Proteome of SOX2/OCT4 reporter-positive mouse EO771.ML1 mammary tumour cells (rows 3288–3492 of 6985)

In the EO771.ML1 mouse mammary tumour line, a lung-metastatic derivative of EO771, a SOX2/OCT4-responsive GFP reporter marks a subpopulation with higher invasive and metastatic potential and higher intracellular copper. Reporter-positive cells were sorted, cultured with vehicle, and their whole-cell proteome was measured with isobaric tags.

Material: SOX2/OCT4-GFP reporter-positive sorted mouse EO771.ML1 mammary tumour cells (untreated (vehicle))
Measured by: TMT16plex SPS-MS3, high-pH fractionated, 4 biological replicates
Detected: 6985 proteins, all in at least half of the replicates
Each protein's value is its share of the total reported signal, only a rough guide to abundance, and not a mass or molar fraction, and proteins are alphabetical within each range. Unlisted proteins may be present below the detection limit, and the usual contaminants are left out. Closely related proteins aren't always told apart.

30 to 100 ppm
Abcb8; Abhd17b; Abraxas2; Adam17; Adprs; Aen; Aif1l; Aip; Ak3; Anapc7; Apbb2; Apmap; Arpc5l; Asrgl1; Atg5; Atrip; Aurkb; Bcl10; Bcl2l1; Bnip3l; Camk1d; Cask; Ccdc25; Cd82; Cdk13; Cdyl2.
Cenpc; Cetn3; Chchd2; Cisd2; Ckap2l; Clcc1; Cnbp; Cnpy2; Cpt1a; Cryzl1; Custos; Czib; D17Wsu92e; D2Ertd750e; Dapk3; Daxx; Dcakd; Dck; Dctn5; Dctn6; Decr1; Dera; Dhcr24; Dnajb6; Dohh; Eif1ad.
Emc7; Fanca; Fbxo21; Galm; Gcfc2; Ggcx; Gli3; Gnai3; Gopc; Gstm2; Gtf3c5; H1-4; H2-M3; Helz; Hjurp; Hmga2; Hs2st1; Ice2; Imp4; Itfg1; Itgb2; Itprip; Keap1; Kmt2c; Lamtor2; Lcor.
Lias; Lmbrd2; Lonp2; Lsm2; Lsm7; Lztfl1; Madd; Magt1; Map7d1; Med6; Memo1; Men1; Mfn2; Mgat4b; Mgrn1; Micu1; Mien1; Mkl2; Mmp3; Mnat1; Mocs3; Mpp5; Mpst; Mrpl10; Mrpl16; Mrpl48.
Mrps2; Mrps25; Mtpn; Mybl2; Myg1; Naaa; Naxd; Nceh1; Ndufaf7; Ndufb10; Neo1; Nfrkb; Nqo2; Nsmce2; Nup43; Ociad1; Optn; Pdxk; Pepd; Pgs1; Phf11; Pigs; Pin4; Polr1c; Polr3c; Pou2f1.
Ppa2; Ppic; Prdm2; Prelid1; Prps2; Ptpn2; Qser1; Rab8b; Ralb; Ralgapb; Ranbp9; Rb1cc1; Rbbp8; Rbm34; Rcl1; Rnf2; Rprd1a; Rras2; Rybp; Scarb2; Scly; Secisbp2; Senp7; Serpinb6b; Setd6; Sgcd.
Shoc2; Sipa1l2; Sirt2; Ska1; Skp2; Slc1a4; Slc20a1; Slc25a20; Slc27a4; Slc39a1; Smarcb1; Snf8; Snrpc; Snx8; Sord; Spg11; Sra1; Steep1; Stk3; Stx5; Sypl; Tbcc; Tdg; Tfdp1; Timm23; Tjap1.
Tmed5; Tmem109; Tmf1; Tns1; Tor3a; Tpmt; Trub1; Tsen54; Ttc39b; Txnrd2; Ublcp1; Uevld; Utp11; Vps26b; Vps37a; Wac; Wdr76; Xylb; Ythdf2; Zbtb11; Zcchc4; Zdhhc20; Zfyve1.